# CHCH domain-containing protein (CELE_F45H11.5), Caenorhabditis elegans [Q95ZT5]

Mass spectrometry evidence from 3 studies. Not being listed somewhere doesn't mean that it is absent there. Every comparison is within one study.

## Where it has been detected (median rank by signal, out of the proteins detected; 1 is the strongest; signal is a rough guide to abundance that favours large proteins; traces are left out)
whole body; #2900 of 4900 (2 studies, 2400 to 3400)

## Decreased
UV-B (60 mJ/cm2, 6 h) vs mock treatment [whole L1 larvae of Caenorhabditis elegans (wild type N2)]: 1.6× (n=5)
UV-B (60 mJ/cm2, 6 h) vs mock treatment [whole L1 larvae of Caenorhabditis elegans lin-52(n771) mutants]: 1.7× (n=5)
day 15 vs day 1 of adulthood, wild type [whole adult C. elegans worms]: 1.7× (n=4)